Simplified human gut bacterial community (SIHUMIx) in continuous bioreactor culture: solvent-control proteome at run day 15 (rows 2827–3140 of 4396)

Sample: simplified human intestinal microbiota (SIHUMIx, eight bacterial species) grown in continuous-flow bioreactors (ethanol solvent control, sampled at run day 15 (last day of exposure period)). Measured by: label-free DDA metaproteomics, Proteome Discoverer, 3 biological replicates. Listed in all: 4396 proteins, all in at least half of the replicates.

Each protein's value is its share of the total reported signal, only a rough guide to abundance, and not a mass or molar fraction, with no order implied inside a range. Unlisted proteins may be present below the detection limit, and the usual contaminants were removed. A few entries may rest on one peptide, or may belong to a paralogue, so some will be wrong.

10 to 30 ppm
id	protein name	organism
A0A6P1YUB3	50S ribosomal protein L32 OS	
A0A6P1YUT0	Precorrin-3B C(17)-methyltransferase OS	
A0A6P1YUZ8	Leucine--tRNA ligase OS	
A0A6P1YWA4	Ion-translocating oxidoreductase complex subunit D OS	
A0A6P1YXY2	Bro-N domain-containing protein OS	
A0A6P1YY53	Beta-galactosidase OS	
A0A6P1YYW6	Uncharacterized protein OS	
A0A6P1Z185	Acyl-ACP--UDP-N-acetylglucosamine O-acyltransferase OS	
A0A6P1Z3B3	Phage tail protein OS	
A0A6P1Z3J2	HIT family protein OS	
A0A6P1Z489	Acetolactate synthase OS	
A0A6P1Z4D2	Transcriptional regulator OS	
A0A6P1Z525	Glucokinase OS	
A0A6P1Z557	Threonine--tRNA ligase OS	
A0A6P1Z5D2	Isoleucine--tRNA ligase OS	
A0A6P1Z6M2	Uncharacterized protein OS	
A0A6P1Z6M7	Lactoylglutathione lyase OS	
A0A6P1Z719	2-oxoglutarate reductase OS	
A0A6P1Z798	Tryptophan synthase beta chain OS	
A0A6P1Z8C6	Single-stranded DNA-binding protein OS	
A0A6P1Z8Y8	ABC transporter ATP-binding protein OS	
A0A6P1Z925	Oxidoreductase OS	
A0A6P1Z962	ACT domain-containing protein OS	
A0A6P1Z9K5	Spermidine/putrescine ABC transporter substrate-binding protein OS	
A0A6P1Z9Q4	Cytidine deaminase OS	
A0A6P1ZAY5	Protein RecA OS	
ANACAC_00134	ABC transporter, substrate-binding protein, family 3 OS	Anaerostipes caccae
ANACAC_00836	Peptidyl-prolyl cis-trans isomerase OS	Anaerostipes caccae
ANACAC_02564	Uncharacterized protein	Anaerostipes caccae
ANACAC_02964	Acyl-CoA dehydrogenase, C-terminal domain protein OS	Anaerostipes caccae
BT_0165	Peptidyl-prolyl cis-trans isomerase OS	Bacteroides thetaiotaomicron
BT_0257	Xanthan lyase OS	Bacteroides thetaiotaomicron
BT_0286	Biopolymer transport protein ExbD/TolR OS	Bacteroides thetaiotaomicron
BT_0449	S-layer protein	Bacteroides thetaiotaomicron
BT_0450	DUF5018 domain-containing protein OS	Bacteroides thetaiotaomicron
BT_0542	tRNA/rRNA methyltransferase, SpoU-like protein OS	Bacteroides thetaiotaomicron
BT_0581	Putative acetyltransferase, GNAT family OS	Bacteroides thetaiotaomicron
BT_0677	Thioredoxin (TRX) OS	Bacteroides thetaiotaomicron
BT_0686	Putative uracil permease (Uracil transporter) OS	Bacteroides thetaiotaomicron
BT_0747	Putative phosphatidylinositol-4-phosphate 5-kinase OS	Bacteroides thetaiotaomicron
BT_0791	NUDIX hydrolase OS	Bacteroides thetaiotaomicron
BT_0873	Putative sulfatase OS	Bacteroides thetaiotaomicron
BT_0886	Putative cation efflux pump OS	Bacteroides thetaiotaomicron
BT_0963	Putative ferredoxin-type protein OS	Bacteroides thetaiotaomicron
BT_1048	Putative secreted endoglycosidase OS	Bacteroides thetaiotaomicron
BT_1135	GNAT family N-acetyltransferase	Bacteroides thetaiotaomicron
BT_1254	Inner membrane protein OS	Bacteroides thetaiotaomicron
BT_1272	FucR	Bacteroides thetaiotaomicron
BT_1410	Putative metallo-beta-lactamase OS	Bacteroides thetaiotaomicron
BT_1897	Putative lemA protein OS	Bacteroides thetaiotaomicron
BT_2189	Aminopeptidase OS	Bacteroides thetaiotaomicron
BT_2439	Beta-N-acetylglucosaminidase OS	Bacteroides thetaiotaomicron
BT_2441	Putative 5-nucleotidase/2,3-cyclic phosphodiesterase OS	Bacteroides thetaiotaomicron
BT_2549	Putative carboxypeptidase OS	Bacteroides thetaiotaomicron
BT_2631	Glycoside hydrolase family 73 OS	Bacteroides thetaiotaomicron
BT_2658	Fimbrillin_C domain-containing protein OS	Bacteroides thetaiotaomicron
BT_2697	DNA mismatch repair protein mutS OS	Bacteroides thetaiotaomicron
BT_2840	O-methyltransferase OS	Bacteroides thetaiotaomicron
BT_2935	Uncharacterized protein	Bacteroides thetaiotaomicron
BT_2941	Multidrug resistance protein mexB (Multidrug-efflux protein) OS	Bacteroides thetaiotaomicron
BT_3088	SusE domain-containing protein OS	Bacteroides thetaiotaomicron
BT_3189	Uncharacterized protein	Bacteroides thetaiotaomicron
BT_3398	Putative lipoprotein OS	Bacteroides thetaiotaomicron
BT_3485	DUF4973 domain-containing protein	Bacteroides thetaiotaomicron
BT_3495	SusD homolog OS	Bacteroides thetaiotaomicron
BT_3565	Putative TonB-dependent receptor OS	Bacteroides thetaiotaomicron
BT_3850	Uncharacterized protein	Bacteroides thetaiotaomicron
BT_3859	GxGYxY sequence motif-containing protein	Bacteroides thetaiotaomicron
BT_3870	Putative maltose O-acetyltransferase OS	Bacteroides thetaiotaomicron
BT_3924	ATP-dependent DNA helicase RecG OS	Bacteroides thetaiotaomicron
BT_3957	Transcriptional regulator OS	Bacteroides thetaiotaomicron
BT_4081	SusC homolog OS	Bacteroides thetaiotaomicron
BT_4092	Putative alpha-1,2-mannosidase OS	Bacteroides thetaiotaomicron
BT_4146	Exo-poly-alpha-D-galacturonosidase OS	Bacteroides thetaiotaomicron
BT_4249	Anti-sigma factor	Bacteroides thetaiotaomicron
BT_4324	Plug domain-containing protein OS	Bacteroides thetaiotaomicron
BT_4509	HEPN domain-containing protein OS	Bacteroides thetaiotaomicron
BT_4696	GNAT family N-acetyltransferase	Bacteroides thetaiotaomicron
CLORAM_00585	Glycosyl hydrolase family 25 OS	Thomasclavelia ramosa
CLORAM_01307	4Fe-4S binding domain protein OS	Thomasclavelia ramosa
CLORAM_01786	Uncharacterized protein	Thomasclavelia ramosa
CLORAM_02974	6-phospho-beta-glucosidase OS	Thomasclavelia ramosa
CLP_1435	Methyl-accepting chemotaxis sensory transducer OS	Clostridium butyricum
CLP_1721	Oligogalacturonide transporter OS	Clostridium butyricum
CLP_1963	DNRLRE domain-containing protein	Clostridium butyricum
CLP_2555	Dak phosphatase OS	Clostridium butyricum
CLP_3295	CspA	Clostridium butyricum
deoC	Deoxyribose-phosphate aldolase	Escherichia coli
dhaD	Glycerol dehydrogenase OS	Clostridium butyricum
ettA	Energy-dependent translational throttle protein EttA	Escherichia coli
fbaB	Fructose-bisphosphate aldolase class 1	Escherichia coli
fixB	Electron transfer flavoprotein, alpha subunit OS	Clostridium butyricum
frr	Ribosome-recycling factor OS	Thomasclavelia ramosa
ftnA	Bacterial non-heme ferritin	Escherichia coli
glgB	1,4-alpha-glucan branching enzyme OS	Thomasclavelia ramosa
glgD	Glucose-1-phosphate adenylyltransferase subunit GlgD OS	Thomasclavelia ramosa
glmS	Glutamine--fructose-6-phosphate aminotransferase [isomerizing]	Escherichia coli
glyQ	Glycine--tRNA ligase alpha subunit	Escherichia coli
groL	60 kDa chaperonin OS	Clostridium butyricum
hupB	DNA-binding protein HU-beta	Escherichia coli
iadA	Isoaspartyl dipeptidase	Escherichia coli
icd	Isocitrate dehydrogenase [NADP]	Escherichia coli
iscS	Cysteine desulfurase IscS	Escherichia coli
kat	Catalase OS	Lactiplantibacillus plantarum
ntpI	V-type ATP synthase subunit I OS	Clostridium butyricum
potA	Spermidine/putrescine import ATP-binding protein PotA	Bacteroides thetaiotaomicron
recA	Protein RecA	Escherichia coli
ribE	6,7-dimethyl-8-ribityllumazine synthase	Escherichia coli
rplL	Large ribosomal subunit protein bL12	Bifidobacterium longum
rplU	50S ribosomal protein L21 OS	Thomasclavelia ramosa
rplX	50S ribosomal protein L24 OS	Anaerostipes caccae
rpmE	50S ribosomal protein L31 OS	Thomasclavelia ramosa
rpsB	30S ribosomal protein S2 OS	Anaerostipes caccae
rpsI	30S ribosomal protein S9 OS	Anaerostipes caccae
rpsM	30S ribosomal protein S13 OS	Thomasclavelia ramosa
thrS	Threonine--tRNA ligase	Escherichia coli
tig	Trigger factor OS	Clostridium butyricum
trpB	Tryptophan synthase beta chain	Bacteroides thetaiotaomicron
uvrC	UvrABC system protein C	Bacteroides thetaiotaomicron
uxaB	Altronate oxidoreductase OS	Clostridium butyricum

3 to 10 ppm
id	description	matched species
A0A6P1YTF8	Radical SAM protein OS	
A0A6P1YUK4	UPF0210 protein GXM18_00660 OS	
A0A6P1YV28	Aspartokinase OS	
A0A6P1YV64	CvpA family protein OS	
A0A6P1YVH7	NAD(P)H nitroreductase OS	
A0A6P1YVN6	Cytidylate kinase OS	
A0A6P1YWE7	3-hydroxyacyl-CoA dehydrogenase OS	
A0A6P1YWM6	Methylglyoxal synthase OS	
A0A6P1YWT6	Probable transcriptional regulatory protein GXM18_04010 OS	
A0A6P1YX05	Putative competence-damage inducible protein OS	
A0A6P1YYH8	Carbohydrate ABC transporter permease OS	
A0A6P1YYI3	50S ribosomal protein L25 OS	
A0A6P1YYQ3	Aldose 1-epimerase family protein OS	
A0A6P1YYQ5	Orotidine 5'-phosphate decarboxylase OS	
A0A6P1YZ33	Cobalt-precorrin 5A hydrolase OS	
A0A6P1YZ68	Hydroxylamine reductase OS	
A0A6P1YZK2	Galactokinase OS	
A0A6P1YZX5	Stage 0 sporulation protein A homolog OS	
A0A6P1Z0E2	Protein jag OS	
A0A6P1Z0M2	Lysine--tRNA ligase OS	
A0A6P1Z0M4	TIGR03905 family TSCPD domain-containing protein OS	
A0A6P1Z107	HPr family phosphocarrier protein OS	
A0A6P1Z2B9	DUF4041 domain-containing protein OS	
A0A6P1Z2R2	Indolepyruvate oxidoreductase subunit beta OS	
A0A6P1Z335	Toxic anion resistance protein OS	
A0A6P1Z369	UDP-N-acetylmuramate--L-alanine ligase OS	
A0A6P1Z3G0	Transcription elongation factor GreA OS	
A0A6P1Z4M8	Histidine kinase OS	
A0A6P1Z520	Hydrogenase nickel incorporation protein HypB OS	
A0A6P1Z5H2	Choloylglycine hydrolase family protein OS	
A0A6P1Z5P2	RNA-binding S4 domain-containing protein OS	
A0A6P1Z6A7	Transcription termination/antitermination protein NusG OS	
A0A6P1Z762	Phosphoserine aminotransferase OS	
A0A6P1Z7G3	50S ribosomal protein L9 OS	
A0A6P1Z7R6	Sugar phosphate isomerase/epimerase OS	
A0A6P1Z7T0	Alpha/beta hydrolase OS	
A0A6P1Z7X7	Winged helix-turn-helix transcriptional regulator OS	
A0A6P1Z840	Fe-S cluster assembly scaffold protein NifU OS	
A0A6P1ZAB2	Heat-inducible transcription repressor HrcA OS	
A0A6P1ZCN7	Sugar ABC transporter permease OS	
A0A6P1ZD04	S-ribosylhomocysteine lyase OS	
alaS	Alanine--tRNA ligase	Escherichia coli
ANACAC_00137	Mannosyl-glycoprotein endo-beta-N-acetylglucosaminidase OS	Anaerostipes caccae
ANACAC_03619	PTS system sorbose-specific iic component OS	Anaerostipes caccae
asnA	Aspartate--ammonia ligase OS	Clostridium butyricum
atpB	ATP synthase subunit a OS	Bacteroides thetaiotaomicron
BT_0181	Putative NADH dehydrogenase/NAD(P)H nitroreductase OS	Bacteroides thetaiotaomicron
BT_0182	Osmo-regulated proline transporter (Na+/proline symporter) OS	Bacteroides thetaiotaomicron
BT_0222	Putative two-component system sensor kinase OS	Bacteroides thetaiotaomicron
BT_0295	ABC transporter ATP-binding protein OS	Bacteroides thetaiotaomicron
BT_0334	TPR_REGION domain-containing protein OS	Bacteroides thetaiotaomicron
BT_0381	UDP-galactose 4-epimerase OS	Bacteroides thetaiotaomicron
BT_0407	Phage holin family protein	Bacteroides thetaiotaomicron
BT_0504	TonB-dependent outer membrane receptor OS	Bacteroides thetaiotaomicron
BT_0568	DUF4919 domain-containing protein	Bacteroides thetaiotaomicron
BT_0602	UDP-N-acetyl-D-mannosaminuronic acid dehydrogenase OS	Bacteroides thetaiotaomicron
BT_0660	Prokaryotic ATPase OS	Bacteroides thetaiotaomicron
BT_0705	Outer membrane protein beta-barrel domain-containing protein	Bacteroides thetaiotaomicron
BT_0736	Uncharacterized transporter BT_0736	Bacteroides thetaiotaomicron
BT_0740	Flavoredoxin OS	Bacteroides thetaiotaomicron
BT_0746	Putative zinc protease OS	Bacteroides thetaiotaomicron
BT_0749	Putative two-component system sensor histidine kinase OS	Bacteroides thetaiotaomicron
BT_0885	Putative cation efflux pump OS	Bacteroides thetaiotaomicron
BT_0923	Putative periplasmic protein OS	Bacteroides thetaiotaomicron
BT_0991	Putative transporter OS	Bacteroides thetaiotaomicron
BT_1044	Putative secreted endoglycosidase, GH family 18 OS	Bacteroides thetaiotaomicron
BT_1053	RNA polymerase ECF-type sigma factor OS	Bacteroides thetaiotaomicron
BT_1150	DNA polymerase III-like, beta chain OS	Bacteroides thetaiotaomicron
BT_1209	Cytochrome D ubiquinol oxidase subunit II OS	Bacteroides thetaiotaomicron
BT_1217	Two-component system response regulator OS	Bacteroides thetaiotaomicron
BT_1233	DUF3845 domain-containing protein	Bacteroides thetaiotaomicron
BT_1257	Helicase-like protein OS	Bacteroides thetaiotaomicron
BT_1287	DUF4840 domain-containing protein	Bacteroides thetaiotaomicron
BT_1347	Glycoside transferase family 2 OS	Bacteroides thetaiotaomicron
BT_1413	Putative transcription regulator OS	Bacteroides thetaiotaomicron
BT_1453	L-lactate permease OS	Bacteroides thetaiotaomicron
BT_1527	Putative outer membrane protein OS	Bacteroides thetaiotaomicron
BT_1654	Polysialic acid transport protein kpsD OS	Bacteroides thetaiotaomicron
BT_1698	Putative oxaloacetate decarboxylase gamma chain OS	Bacteroides thetaiotaomicron
BT_1836	Thiamine biosynthesis protein ThiH OS	Bacteroides thetaiotaomicron
BT_1837	Putative GTP-binding protein, putative GTPase OS	Bacteroides thetaiotaomicron
BT_1916	Putative methylmalonyl-CoA decarboxylase biotin OS	Bacteroides thetaiotaomicron
BT_1950	Fe3+ ABC transporter, ATP-binding protein OS	Bacteroides thetaiotaomicron
BT_2043	DUF6249 domain-containing protein	Bacteroides thetaiotaomicron
BT_2180	Putative haloacid dehalogenase-like family hydrolase OS	Bacteroides thetaiotaomicron
BT_2200	GxGYxY sequence motif-containing protein	Bacteroides thetaiotaomicron
BT_2203	Concanavalin A-like lectin/glucanase OS	Bacteroides thetaiotaomicron
BT_2252	Multidrug efflux membrane fusion protein OS	Bacteroides thetaiotaomicron
BT_2387	O-acetylhomoserine (Thiol)-lyase OS	Bacteroides thetaiotaomicron
BT_2540	Two-component system sensor histidine kinase OS	Bacteroides thetaiotaomicron
BT_2815	Putative mutT family protein OS	Bacteroides thetaiotaomicron
BT_2961	Putative lipase OS	Bacteroides thetaiotaomicron
BT_2998	DUF4450 domain-containing protein	Bacteroides thetaiotaomicron
BT_3041	Histone-like bacterial DNA-binding protein OS	Bacteroides thetaiotaomicron
BT_3085	Alpha-xylosidase OS	Bacteroides thetaiotaomicron
BT_3165	tRNA/rRNA methyltransferase OS	Bacteroides thetaiotaomicron
BT_3193a	Ferrichrome ABC transporter substrate-binding protein	Bacteroides thetaiotaomicron
BT_3206	Immunity protein 65	Bacteroides thetaiotaomicron
BT_3224	Cytokinin riboside 5'-monophosphate phosphoribohydrolase OS	Bacteroides thetaiotaomicron
BT_3271	SusC homolog OS	Bacteroides thetaiotaomicron
BT_3272	SusD homolog OS	Bacteroides thetaiotaomicron
BT_3275	Zinc-dependent metalloprotease	Bacteroides thetaiotaomicron
BT_3506	SusD homolog OS	Bacteroides thetaiotaomicron
BT_3507	DUF4973 domain-containing protein	Bacteroides thetaiotaomicron
BT_3524	Alpha-1,6-mannanase OS	Bacteroides thetaiotaomicron
BT_3530	Putative alpha-1,2-mannosidase OS	Bacteroides thetaiotaomicron
BT_3585	Putative oxidoreductase OS	Bacteroides thetaiotaomicron
BT_3720	Aminotransferase OS	Bacteroides thetaiotaomicron
BT_3738	Two-component system sensor histidine kinase/response regulator, hybrid (One-component system) OS	Bacteroides thetaiotaomicron
BT_3768	Transcriptional regulator OS	Bacteroides thetaiotaomicron
BT_3853	Transmembrane protein	Bacteroides thetaiotaomicron
BT_3856	DUF3823 domain-containing protein	Bacteroides thetaiotaomicron
BT_3921	Putative TonB exported protein OS	Bacteroides thetaiotaomicron
BT_3952	SusC homolog OS	Bacteroides thetaiotaomicron
BT_3956	Alpha-L-fucosidase-like OS	Bacteroides thetaiotaomicron
BT_4063	NADH dehydrogenase I, chain I OS	Bacteroides thetaiotaomicron
BT_4153	Exopolygalacturonase OS	Bacteroides thetaiotaomicron
BT_4173	Putative rhamnogalacturonan acetylesterase OS	Bacteroides thetaiotaomicron
BT_4180	Acetyl xylan esterase A OS	Bacteroides thetaiotaomicron
BT_4200	Putative transcriptional regulator OS	Bacteroides thetaiotaomicron
BT_4294	Lipoprotein	Bacteroides thetaiotaomicron
BT_4329	BFN domain-containing protein OS	Bacteroides thetaiotaomicron
BT_4364	DUF4105 domain-containing protein OS	Bacteroides thetaiotaomicron
BT_4390	B3_4 domain-containing protein OS	Bacteroides thetaiotaomicron
BT_4419	Uncharacterized protein	Bacteroides thetaiotaomicron
BT_4607	DUF1810 domain-containing protein	Bacteroides thetaiotaomicron
BT_4655	Tat pathway signal sequence	Bacteroides thetaiotaomicron
BT_4689	Pullulanase OS	Bacteroides thetaiotaomicron
BT_p548205	Putative replication protein B OS	Bacteroides thetaiotaomicron
BT_p548236	Exo-poly-alpha-D-galacturonosidase	Bacteroides thetaiotaomicron
CLORAM_00015	IMP dehydrogenase OS	Thomasclavelia ramosa
CLORAM_00351	DUF1307 domain-containing protein	Thomasclavelia ramosa
CLORAM_01048	Sucrose-6-phosphate hydrolase OS	Thomasclavelia ramosa
CLORAM_01192	LPXTG cell wall anchor domain-containing protein OS	Thomasclavelia ramosa
CLORAM_01306	2Fe-2S iron-sulfur cluster binding domain-containing protein OS	Thomasclavelia ramosa
CLORAM_01727	V-type proton ATPase subunit E	Thomasclavelia ramosa
clpX	ATP-dependent Clp protease ATP-binding subunit ClpX	Escherichia coli
CLP_0095	UDP-N-acetylglucosamine 2-epimerase OS	Clostridium butyricum
CLP_0752	Dihydroxyacetone kinase, L subunit OS	Clostridium butyricum
CLP_0883	Gluconate 5-dehydrogenase (5-keto-D-gluconate 5-reductase) OS	Clostridium butyricum
CLP_1747	Dipeptidase OS	Clostridium butyricum
CLP_2247	Electron transfer flavoprotein, alpha subunit OS	Clostridium butyricum
CLP_2257	ATP-sulfurylase large subunit OS	Clostridium butyricum
CLP_2323	Putative sugar-binding secreted protein OS	Clostridium butyricum
CLP_3126	Putative glucokinase OS	Clostridium butyricum
corA	Magnesium transport protein CorA OS	Bacteroides thetaiotaomicron
cydA	Cytochrome bd-I ubiquinol oxidase subunit 1	Escherichia coli
dapA	4-hydroxy-tetrahydrodipicolinate synthase OS	Anaerostipes caccae
dapD	2,3,4,5-tetrahydropyridine-2,6-dicarboxylate N-succinyltransferase	Escherichia coli
dcuA	C4-dicarboxylate transporter DcuA	Escherichia coli
dnaG	DNA primase OS	Bacteroides thetaiotaomicron
efp	Elongation factor P OS	Clostridium butyricum
fabH	Beta-ketoacyl-[acyl-carrier-protein] synthase III	Escherichia coli
fba	Fructose-1,6-bisphosphate aldolase, class II OS	Clostridium butyricum
galF	UTP--glucose-1-phosphate uridylyltransferase	Escherichia coli
gldA	Glycerol dehydrogenase	Escherichia coli
glgA	Glycogen synthase OS	Anaerostipes caccae
glgB	1,4-alpha-glucan branching enzyme GlgB OS	Clostridium butyricum
glyA	Serine hydroxymethyltransferase	Escherichia coli
greA	Transcription elongation factor GreA OS	Thomasclavelia ramosa
htpG	Chaperone protein HtpG	Escherichia coli
hybC	Hydrogenase-2 large chain	Escherichia coli
ihfA	Integration host factor subunit alpha	Escherichia coli
ilvE	Branched-chain-amino-acid transaminase OS	Thomasclavelia ramosa
malQ	4-alpha-glucanotransferase OS	Clostridium butyricum
maoP	Macrodomain Ori protein	Escherichia coli
mraZ	Transcriptional regulator MraZ	Bacteroides thetaiotaomicron
murA	UDP-N-acetylglucosamine 1-carboxyvinyltransferase	Escherichia coli
mutS2	Endonuclease MutS2 OS	Bacteroides thetaiotaomicron
nagB	Glucosamine-6-phosphate deaminase OS	Anaerostipes caccae
nanA	N-acetylneuraminate lyase	Escherichia coli
pnpA	Polyribonucleotide nucleotidyltransferase OS	Clostridium butyricum
ppc	Phosphoenolpyruvate carboxylase	Escherichia coli
prfA	Peptide chain release factor 1 OS	Thomasclavelia ramosa
rnc	Ribonuclease 3	Bacteroides thetaiotaomicron
rny	Ribonuclease Y OS	Clostridium butyricum
rnz	Ribonuclease Z	Bacteroides thetaiotaomicron
rpiB	Ribose-5-phosphate isomerase B OS	Anaerostipes caccae
rplB	50S ribosomal protein L2 OS	Thomasclavelia ramosa
rplL	50S ribosomal protein L7/L12 OS	Clostridium butyricum
rplN	50S ribosomal protein L14 OS	Thomasclavelia ramosa
rplN	50S ribosomal protein L14 OS	Clostridium butyricum
rplS	50S ribosomal protein L19 OS	Thomasclavelia ramosa
rplS	50S ribosomal protein L19 OS	Clostridium butyricum
rplV	50S ribosomal protein L22 OS	Clostridium butyricum
rplW	50S ribosomal protein L23 OS	Clostridium butyricum
rpmE	Large ribosomal subunit protein bL31	Escherichia coli
skp	Chaperone protein Skp	Escherichia coli
tig	Trigger factor OS	Anaerostipes caccae
tolC	Outer membrane protein TolC	Escherichia coli
uppP	Undecaprenyl-diphosphatase	Bacteroides thetaiotaomicron
uspA	Universal stress protein A	Escherichia coli
xdhD	Probable hypoxanthine oxidase XdhD	Escherichia coli
xerC	Tyrosine recombinase XerC OS	Bacteroides thetaiotaomicron